Title: mdh (Malate dehydrogenase), Haloferax volcanii

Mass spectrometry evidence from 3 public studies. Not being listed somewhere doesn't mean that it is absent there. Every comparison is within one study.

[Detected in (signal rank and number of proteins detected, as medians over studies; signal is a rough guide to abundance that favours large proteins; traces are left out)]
  cultured cells; rank 120 of 2100 (2 studies, 48 to 200)

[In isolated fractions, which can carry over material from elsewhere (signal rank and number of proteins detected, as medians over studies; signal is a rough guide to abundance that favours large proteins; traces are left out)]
  cultured cells, soluble fraction; rank 91 of 2200 (1 study)
  cultured cells, membranes; rank 220 of 2200 (1 study)